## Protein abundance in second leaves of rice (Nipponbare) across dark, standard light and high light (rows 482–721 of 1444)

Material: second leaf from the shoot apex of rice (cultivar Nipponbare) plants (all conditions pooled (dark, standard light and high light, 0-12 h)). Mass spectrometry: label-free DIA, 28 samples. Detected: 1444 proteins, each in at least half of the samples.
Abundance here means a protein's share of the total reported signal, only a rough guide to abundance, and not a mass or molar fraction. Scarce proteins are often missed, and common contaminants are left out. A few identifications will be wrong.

FLO7 (2-oxoadipate dioxygenase/decarboxylase, chloroplastic/amyloplastic) [Q337M4]: 150 ppm; LOC_Os10g08930 (40S ribosomal protein S20, putative, expressed): 150 ppm, seen in 26 of 28; Os01g0693900 (Peptidyl-tRNA hydrolase, mitochondrial) [Q5N9Q7]: 150 ppm; NTF2 (Nuclear transport factor 2) [Q9XJ54]: 150 ppm; R40G2 (Ricin B-like lectin R40G2) [Q6Z4N6]: 150 ppm; GWD3 (Phosphoglucan, water dikinase, chloroplastic) [Q2QTC2]: 150 ppm; HDH (Histidinol dehydrogenase, chloroplastic) [Q5NAY4]: 150 ppm; OEP80 (Outer envelope protein 80, chloroplastic) [Q6H7M7]: 150 ppm; LOC_Os03g06340 (Os03g0159200 protein): 150 ppm; VDAC4 (Mitochondrial outer membrane protein porin 4) [Q0JJV1]: 150 ppm; CRSH2 (GTP diphosphokinase CRSH2, chloroplastic) [Q6ATB2]: 150 ppm; SPS4 (Probable sucrose-phosphate synthase 4) [Q6ZHZ1]: 150 ppm; DHN1 (Dehydrin DHN1) [Q6ESR4]: 150 ppm, seen in 27 of 28; FTSH7 (ATP-dependent zinc metalloprotease FTSH 7, chloroplastic) [Q6H6R9]: 150 ppm; ACLA-3 (ATP-citrate synthase alpha chain protein 3) [Q2QNG7]: 140 ppm; LOC_Os03g40180 (Ribosomal protein L15): 140 ppm, seen in 25 of 28; BGLU27 (Beta-glucosidase 27) [Q84YK7]: 140 ppm; LOC_Os10g01134 (Os10g0101200 protein): 140 ppm; CHLG (Chlorophyll synthase, chloroplastic) [Q5W6H5]: 130 ppm; LOC_Os12g43520 (CbbY protein, putative, expressed): 130 ppm; LOC_Os10g41470 (60S ribosomal protein L27): 130 ppm; ADI1 (Ferredoxin-1, chloroplastic) [Q0J8M2]: 130 ppm, seen in 26 of 28; ISPE (4-diphosphocytidyl-2-C-methyl-D-erythritol kinase, chloroplastic) [Q8S2G0]: 130 ppm; LOC_Os10g35220 (KH domain containing protein, expressed): 130 ppm; APX3 (Probable L-ascorbate peroxidase 3, peroxisomal) [Q0JEQ2]: 130 ppm, seen in 25 of 28; LOC_Os10g36760 (Os10g0511400 protein): 130 ppm; 4CLL4 (4-coumarate--CoA ligase-like 4) [Q10S72]: 130 ppm; Os12g0623900 (5-methyltetrahydropteroyltriglutamate--homocysteine methyltransferase 1) [Q2QLY5]: 130 ppm; XTH8 (Xyloglucan endotransglycosylase/hydrolase protein 8) [Q76BW5]: 130 ppm.
RCCR1 (Red chlorophyll catabolite reductase 1, chloroplastic) [Q338P6]: 130 ppm; D2HGDH (Probable D-2-hydroxyglutarate dehydrogenase, mitochondrial) [Q7XI14]: 130 ppm; Os03g0131900 (Probable signal recognition particle 43 kDa protein, chloroplastic) [Q8LSQ2]: 130 ppm; LOC_Os10g41440 (KH domain-containing protein, putative, expressed): 130 ppm; LOC_Os03g55164 (WRKY DNA binding domain containing protein, expressed): 130 ppm; MAGO2 (Protein mago nashi homolog 2) [P49030]: 130 ppm; LOC_Os03g25960 (Os03g0376600 protein): 130 ppm; OSL2 (Gamma-aminobutyrate transaminase 1, mitochondrial) [Q7XN11]: 130 ppm; LOC_Os11g32320 (Expressed protein): 130 ppm; PURA1 (Adenylosuccinate synthetase 1, chloroplastic) [Q10R17]: 120 ppm; LOC_Os03g11060 (MFP1 attachment factor 1): 120 ppm; Os02g0567100 (Thioredoxin-like 4, chloroplastic) [Q6YTI3]: 120 ppm; LOC_Os03g43760 (non-specific serine/threonine protein kinase): 120 ppm; Os02g0149800 (Probable protein phosphatase 2C 10) [Q67UX7]: 120 ppm; Os08g0176100 (Phosphopantothenate--cysteine ligase 2) [Q0J7N5]: 120 ppm; DAPF (Diaminopimelate epimerase, chloroplastic) [Q2QNF7]: 120 ppm; Os05g0200100 (Thioredoxin-like 2, chloroplastic) [Q5TKD8]: 120 ppm; LOC_Os03g29810 (ATP-dependent Clp protease proteolytic subunit): 120 ppm; TATC (Sec-independent protein translocase protein TATC, chloroplastic) [Q9AVE6]: 120 ppm; CLPC3 (Chaperone protein ClpC3, chloroplastic) [Q53LY0]: 120 ppm, seen in 27 of 28; HOS59 (Homeobox protein knotted-1-like 11) [Q94LW4]: 120 ppm; LOC_Os03g32630 (ABC transporter family protein, expressed): 120 ppm; CPK24 (Calcium-dependent protein kinase 24) [Q53P85]: 120 ppm; HDAC10 (Histone deacetylase 10, chloroplastic) [Q2QWU2]: 120 ppm; PDIL2-2 (Protein disulfide isomerase-like 2-2) [Q942L2]: 120 ppm; Os03g0134300 (ATP phosphoribosyltransferase, chloroplastic) [Q10S55]: 120 ppm; MCCA (Methylcrotonoyl-CoA carboxylase subunit alpha, mitochondrial) [Q2QMG2]: 120 ppm; YSL6 (Probable metal-nicotianamine transporter YSL6) [Q7XRV2]: 120 ppm, seen in 26 of 28; CML8 (Probable calcium-binding protein CML8) [Q338P8]: 110 ppm.
NTRB (Thioredoxin reductase NTRB) [Q6ZFU6]: 110 ppm; LKHA4 (Leucine aminopeptidase) [Q84TA3]: 110 ppm; PMM (Phosphomannomutase) [Q7XPW5]: 110 ppm; VTE4 (Probable tocopherol O-methyltransferase, chloroplastic) [Q6ZIK0]: 110 ppm; HSFA2D (Heat stress transcription factor A-2d) [Q8H7Y6]: 110 ppm, seen in 20 of 28; Os01g0502700 (Probable histone H2A.5) [Q94E96]: 110 ppm; LOC_Os12g08170 (Dihydrolipoamide acetyltransferase component of pyruvate dehydrogenase complex): 110 ppm; GRXS11 (Monothiol glutaredoxin-S11) [Q0IWL9]: 110 ppm; LOC_Os03g26630 (Os03g0383800 protein): 110 ppm; LOC_Os03g22180 (60S ribosomal protein L18, putative, expressed): 110 ppm; Os03g0216600 (Probable glucan 1,3-alpha-glucosidase) [B9F676]: 110 ppm; AOC (Allene oxide cyclase, chloroplastic) [Q75KD7]: 110 ppm; EGY1 (Probable zinc metalloprotease EGY1, chloroplastic) [Q852K0]: 110 ppm; GF14B (14-3-3-like protein GF14-B) [Q7XTE8]: 110 ppm; HPT2 (Probable homogentisate phytyltransferase 2, chloroplastic) [Q0D576]: 110 ppm; LOC_Os03g48920 (Expressed protein): 110 ppm; Os03g0586800 (Lysine--tRNA ligase) [Q6F2U9]: 110 ppm; MFP (Peroxisomal fatty acid beta-oxidation multifunctional protein) [Q8W1L6]: 110 ppm; Os05g0361200 (Ferrochelatase-2, chloroplastic) [Q0DIV0]: 110 ppm; Os09g0509200 (Pyruvate dehydrogenase E1 component subunit beta-2, mitochondrial) [Q0J0H4]: 110 ppm; NMCP1A (Nuclear matrix constituent protein 1a) [Q0DY81]: 110 ppm; URA6 (UMP-CMP kinase 3) [Q7XI40]: 110 ppm; FTSH6 (ATP-dependent zinc metalloprotease FTSH 6, chloroplastic) [Q67WJ2]: 110 ppm, seen in 22 of 28; OPR1 (12-oxophytodienoate reductase 1) [Q84QK0]: 110 ppm; KIN14L (Kinesin-like protein KIN-14L) [B9FS74]: 110 ppm; PYL10 (Abscisic acid receptor PYL10) [Q7XBY6]: 110 ppm; LOC_Os10g33230 (Os10g0470900 protein): 100 ppm; PDIL2-3 (Protein disulfide isomerase-like 2-3) [Q67UF5]: 100 ppm; Y14A (RNA-binding protein Y14A) [B7FAL5]: 100 ppm.
API5 (Apoptosis inhibitor 5-like protein API5) [Q6Z6S1]: 100 ppm; Os02g0157700 (Translation factor GUF1 homolog, chloroplastic) [B9F2U5]: 100 ppm; ABH1 (Nuclear cap-binding protein subunit 1) [Q10LJ0]: 100 ppm; Os11g0599500 (DEAD-box ATP-dependent RNA helicase 52C) [Q2R1M8]: 100 ppm; SC34 (Large ribosomal subunit protein uL16z) [Q0ITS8]: 100 ppm; Os11g0174000 (Coatomer subunit beta-1) [Q53PC7]: 100 ppm; HSP16.0 (16.0 kDa heat shock protein, peroxisomal) [Q652V8]: 100 ppm; ACA10 (Calcium-transporting ATPase 10, plasma membrane-type) [Q2QMX9]: 100 ppm; LOC_Os03g50850 (Splicing factor 3A subunit 3, putative, expressed): 100 ppm; LOC_Os03g16980 (UDP-glucuronic acid decarboxylase 1): 100 ppm; Os11g0484000 (Probable bifunctional methylthioribulose-1-phosphate dehydratase/enolase-phosphatase E1) [Q2R483]: 100 ppm; CYL1 (Cyclase-like protein 1) [Q6ZIF9]: 100 ppm; BGLU22 (Beta-glucosidase 22) [Q60DX8]: 99 ppm; DPE1 (4-alpha-glucanotransferase DPE1, chloroplastic/amyloplastic) [Q8LI30]: 99 ppm; Os03g0117800 (Protein-ribulosamine 3-kinase, chloroplastic) [Q10SM2]: 99 ppm; SDH2-1 (Succinate dehydrogenase [ubiquinone] iron-sulfur subunit 1, mitochondrial) [Q9S827]: 99 ppm; ADK-A (Adenylate kinase 3) [Q08479]: 98 ppm; Os07g0549700 (Probable V-type proton ATPase subunit H) [Q84ZC0]: 98 ppm; AMT1-1 (Ammonium transporter 1 member 1) [Q7XQ12]: 97 ppm; RAN3 (GTP-binding nuclear protein Ran-3) [Q69XM7]: 97 ppm, seen in 26 of 28; CLPB3 (Chaperone protein ClpB3, mitochondrial) [Q0E3C8]: 97 ppm, seen in 27 of 28; Os09g0553600 (Nicotinate-nucleotide pyrophosphorylase [carboxylating], chloroplastic) [Q0IZS0]: 97 ppm; P5CS1 (Delta-1-pyrroline-5-carboxylate synthase 1) [O04226]: 96 ppm; AOX1A (Ubiquinol oxidase 1a, mitochondrial) [O82807]: 96 ppm, seen in 25 of 28; LOC_Os03g12810 (Maf family protein, putative, expressed): 95 ppm; FACE1 (CAAX prenyl protease 1 homolog) [Q6EPN8]: 95 ppm; OST48 (Dolichyl-diphosphooligosaccharide--protein glycosyltransferase 48 kDa subunit) [Q6ZLK0]: 94 ppm; Os03g0784700 (Ferredoxin--NADP reductase, root isozyme, chloroplastic) [P41345]: 94 ppm; LTPL1 (Non-specific lipid transfer protein-like 1) [Q6ASY2]: 93 ppm, seen in 27 of 28.
CPA (N-carbamoylputrescine amidase) [Q93XI4]: 93 ppm; CATB (Catalase isozyme B) [Q0D9C4]: 93 ppm, seen in 27 of 28; SERK2 (LRR receptor kinase SERK2) [Q7XV05]: 92 ppm, seen in 22 of 28; PHOT2 (Phototropin-2) [Q9ST27]: 92 ppm; LOC_Os03g40830 (Cucumisin-like serine protease, putative, expressed): 91 ppm; Os08g0359500 (Uncharacterized protein Os08g0359500) [Q6YYB0]: 91 ppm; CAD3 (Probable cinnamyl alcohol dehydrogenase 3) [Q337Y2]: 91 ppm; Os10g0467600 (Eukaryotic translation initiation factor isoform 4E-2) [P48600]: 90 ppm; LOC_Os12g21710 (Expressed protein): 90 ppm; Os01g0377700 (NPL4-like protein) [Q9AS33]: 89 ppm; Os07g0608400 (PHD finger protein ALFIN-LIKE 9) [Q6YTY3]: 89 ppm; GF14D (14-3-3-like protein GF14-D) [Q2R2W2]: 89 ppm; HSP81-1 (Heat shock protein 81-1) [Q0J4P2]: 89 ppm; LOC_Os11g19810 (PWWP domain, putative): 89 ppm, seen in 22 of 28; Os04g0339400 (Probable aldo-keto reductase 3) [Q7XQ45]: 89 ppm; Os07g0545400 (Probable histone H2A.2) [Q6ZL42]: 88 ppm; PRP19 (Pre-mRNA-processing factor 19) [Q9AV81]: 88 ppm; LOC_Os11g29200 (Protein transport protein Sec24-like CEF, putative, expressed): 88 ppm, seen in 27 of 28; LOC_Os12g38490 (GRAS family transcription factor containing protein, expressed): 88 ppm, seen in 25 of 28; CPK19 (Calcium-dependent protein kinase 19) [P53683]: 87 ppm; ISPF (2-C-methyl-D-erythritol 2,4-cyclodiphosphate synthase, chloroplastic) [Q6EPN6]: 87 ppm; SNAT1 (Serotonin N-acetyltransferase 1, chloroplastic) [Q5KQI6]: 87 ppm; Os09g0127800 (Coatomer subunit alpha-3) [Q0J3D9]: 87 ppm; NFYC2 (Nuclear transcription factor Y subunit C-2) [A6BLW4]: 86 ppm; LOC_Os12g40560 (FLK, putative, expressed): 86 ppm; SSII-1 (Soluble starch synthase 2-1, chloroplastic/amyloplastic) [Q7XE48]: 86 ppm; Os03g0326500 (Thioredoxin-like 1-2, chloroplastic) [Q10M18]: 85 ppm, seen in 27 of 28; BSK3 (Probable serine/threonine-protein kinase BSK3) [B9FDE0]: 85 ppm; Os01g0917400 (Zinc finger CCCH domain-containing protein 12) [Q5JLB5]: 85 ppm.
PYRB (Aspartate carbamoyltransferase, chloroplastic) [Q9LD61]: 84 ppm; GER8 (Germin-like protein 1-3) [Q942A8]: 84 ppm; LOC_Os10g38820 (BZIP transcription factor family protein, expressed): 84 ppm; Os09g0556500 (Cysteine--tRNA ligase CPS1 homolog, chloroplastic/mitochondrial) [Q0IZQ2]: 84 ppm; C4HL (Trans-cinnamate 4-monooxygenase) [Q5W6F1]: 83 ppm; RHD3 (Protein ROOT HAIR DEFECTIVE 3) [Q0JLS6]: 83 ppm; Os03g0268000 (Serine/threonine-protein phosphatase PP1) [P48489]: 83 ppm; OPR7 (12-oxophytodienoate reductase 7) [Q6Z965]: 82 ppm; LOC_Os10g32710 (Os10g0464100 protein): 82 ppm; LOC_Os10g42840 (NADH dehydrogenase [ubiquinone] 1 alpha subcomplex subunit 12): 82 ppm, seen in 27 of 28; LOC_Os03g50300 (Protein CASP): 82 ppm; F3H-2 (Flavanone 3-dioxygenase 2) [Q8W2X5]: 82 ppm; LOC_Os11g11990 (NB-ARC domain containing protein, expressed): 81 ppm, seen in 27 of 28; AP25 (Aspartyl protease 25) [Q6F4N5]: 81 ppm; TATA (Sec-independent protein translocase protein TATA, chloroplastic) [Q75GK3]: 81 ppm; Os02g0161200 (Zinc finger CCCH domain-containing protein 13) [Q6H7U2]: 81 ppm, seen in 15 of 28; Os11g0191400 (Probable NAD kinase 2, chloroplastic) [Q53NI2]: 81 ppm; D14L (Probable esterase D14L) [Q10J20]: 80 ppm, seen in 26 of 28; CHMP1 (ESCRT-related protein CHMP1) [Q84VG1]: 80 ppm; NIA1 (Nitrate reductase [NADH] 1) [P16081]: 80 ppm; LOC_Os03g03830 (EF hand family protein, expressed): 80 ppm; CIN4 (Beta-fructofuranosidase, insoluble isoenzyme 4) [Q5JJV0]: 79 ppm, seen in 25 of 28; GRXS4 (Monothiol glutaredoxin-S4, mitochondrial) [Q0JM76]: 79 ppm; Os07g0507000 (Probable protein phosphatase 2C 62) [Q0D673]: 79 ppm; LOC_Os11g48080 (pyridoxal 5'-phosphate synthase (glutamine hydrolyzing)): 79 ppm, seen in 20 of 28; OAT (Ornithine aminotransferase, mitochondrial) [Q10G56]: 79 ppm; LOC_Os03g02260 (70 kDa heat shock protein): 79 ppm; LOC_Os12g35570 (Tryptophan--tRNA ligase, cytoplasmic): 79 ppm; Os06g0115400 (Superoxide dismutase [Fe] 1, chloroplastic) [Q5VRL3]: 78 ppm.
HCF101 (Fe-S cluster assembly factor HCF101, chloroplastic) [Q0JJS8]: 77 ppm; Os05g0150900 (Histidine--tRNA ligase, cytoplasmic) [P93422]: 77 ppm; U2AF65A (Splicing factor U2af large subunit A) [Q2R0Q1]: 77 ppm; LOC_Os10g42700 (Expressed protein): 76 ppm; Os02g0139700 (Cycloartenol synthase) [Q6Z2X6]: 76 ppm; LOC_Os03g58430 (40S ribosomal protein S15, putative, expressed): 76 ppm; LOC_Os10g26640 (Complex 1 family protein, putative, expressed): 76 ppm; Os12g0632700 (Malate dehydrogenase, glyoxysomal) [Q42972]: 75 ppm; PBC1 (Proteasome subunit beta type-3) [Q9LST7]: 75 ppm; Os09g0569400 (Cleavage and polyadenylation specificity factor subunit 2) [Q652P4]: 75 ppm; TUBA1 (Tubulin alpha-1 chain) [P28752]: 75 ppm; Os04g0119400 (Pyruvate dehydrogenase E1 component subunit alpha-3, chloroplastic) [Q7XTJ3]: 75 ppm; Os01g0710700 (Phospholipase A1-II 5) [Q5NAI4]: 75 ppm; RSZ21A (Serine/arginine-rich splicing factor RSZ21A) [Q69KL9]: 74 ppm; ARP4 (Actin-related protein 4) [Q6ZJW9]: 74 ppm; MTK2 (Methylthioribose kinase 2) [Q7XR60]: 74 ppm; FH6 (Formin-like protein 6) [Q6ZCX3]: 73 ppm, seen in 26 of 28; LPR2 (Multicopper oxidase LPR1 homolog 2) [Q5ZE07]: 73 ppm; AGPS1 (Glucose-1-phosphate adenylyltransferase small subunit 1, chloroplastic/amyloplastic) [Q69T99]: 73 ppm, seen in 27 of 28; OSA15 (Senescence-associated protein OSA15, chloroplastic) [Q65XF2]: 73 ppm, seen in 25 of 28; LOC_Os03g17010 (RNA and export factor-binding protein, putative, expressed): 73 ppm; Os03g0279400 (Arginine biosynthesis bifunctional protein ArgJ, chloroplastic) [Q10N79]: 72 ppm; MRS2-A (Magnesium transporter MRS2-A, chloroplastic) [Q9AUK4]: 72 ppm; CAD1 (Probable cinnamyl alcohol dehydrogenase 1) [Q8H859]: 72 ppm; ALDH5F1 (Succinate-semialdehyde dehydrogenase, mitochondrial) [B9F3B6]: 72 ppm; SNAT2 (Serotonin N-acetyltransferase 2, chloroplastic) [Q6Z1Y6]: 72 ppm; ILL7 (IAA-amino acid hydrolase ILR1-like 7) [Q8H3C9]: 71 ppm; Os04g0670200 (Oryzain beta chain) [P25777]: 71 ppm; LOC_Os03g29460 (60S ribosomal protein L27a-3, putative, expressed): 71 ppm.
TPR2 (Protein TOPLESS-RELATED PROTEIN 2) [Q0J7U6]: 71 ppm; MPK1 (Mitogen-activated protein kinase 1) [Q84UI5]: 70 ppm; CML18 (Probable calcium-binding protein CML18) [Q0DJV6]: 70 ppm; Os10g0493600 (Alpha-galactosidase) [Q9FXT4]: 70 ppm; PYRC (Dihydroorotase, mitochondrial) [Q0JJD1]: 70 ppm; NCBP (Eukaryotic translation initiation factor NCBP) [Q10NQ9]: 70 ppm; rpl14 (Large ribosomal subunit protein uL14c) [P0C440]: 70 ppm; Os03g0158200 (DEAD-box ATP-dependent RNA helicase 38) [Q10RI7]: 69 ppm; FTSH8 (ATP-dependent zinc metalloprotease FTSH 8, mitochondrial) [Q0DHL4]: 69 ppm; SPP1 (Probable sucrose-phosphatase 1) [Q94E75]: 69 ppm; LOC_Os10g36350 (MSP domain containing protein, expressed): 69 ppm; RACK1B (Small ribosomal subunit protein RACK1y) [Q6L4F8]: 69 ppm; 4CL3 (4-coumarate--CoA ligase 3) [Q6ETN3]: 68 ppm; LOC_Os12g42210 (Protease Do-like 5, chloroplast, putative, expressed): 68 ppm; PHT1-1 (Inorganic phosphate transporter 1-1) [Q8H6H4]: 68 ppm, seen in 23 of 28; SYP132 (Syntaxin-132) [Q7XIE2]: 68 ppm; LOC_Os03g37640 (Protein DETOXIFICATION): 68 ppm; FBN5 (Fibrillin protein 5 homolog) [Q0JD85]: 68 ppm; BADH1 (Betaine aldehyde dehydrogenase 1) [O24174]: 68 ppm; Os05g0494200 (Cysteine proteinase inhibitor 2) [P20907]: 67 ppm; SDH6 (Succinate dehydrogenase subunit 6, mitochondrial) [Q6ZCC4]: 67 ppm; LOC_Os10g35060 (Ser/Thr protein phosphatase family protein, expressed): 67 ppm; PDF1A (Peptide deformylase 1A, chloroplastic) [B6RGY0]: 66 ppm; Os01g0962400 (Ubiquitin-fold modifier 1) [Q94DM8]: 66 ppm; LOC_Os03g20010 (NifU-like domain containing protein, expressed): 66 ppm; Os01g0281400 (Coatomer subunit beta-2) [Q0JNK5]: 66 ppm; Os06g0665900 (Thioredoxin O, mitochondrial) [Q655X0]: 66 ppm; CBP31 (Serine carboxypeptidase-like) [P52712]: 65 ppm; Os03g0227000 (Coatomer subunit gamma-1) [Q8H852]: 65 ppm.
SPL6 (Squamosa promoter-binding-like protein 6) [Q75LH6]: 64 ppm, seen in 21 of 28; VDAC3 (Mitochondrial outer membrane protein porin 3) [Q7F4F8]: 64 ppm; ISU1 (Iron-sulfur cluster assembly protein 1) [Q8LR34]: 64 ppm; MURE (UDP-N-acetylmuramoyl-L-alanyl-D-glutamate--2,6-diaminopimelate ligase MurE homolog, chloroplastic) [Q94LU9]: 64 ppm; CUTA1 (Protein CutA 1, chloroplastic) [Q109R6]: 64 ppm; Os03g0610650 (Serpin-ZXA) [Q75H81]: 64 ppm; EGY3 (Probable zinc metalloprotease EGY3, chloroplastic) [Q851F9]: 63 ppm; 4CLL1 (4-coumarate--CoA ligase-like 1) [Q0DV32]: 63 ppm.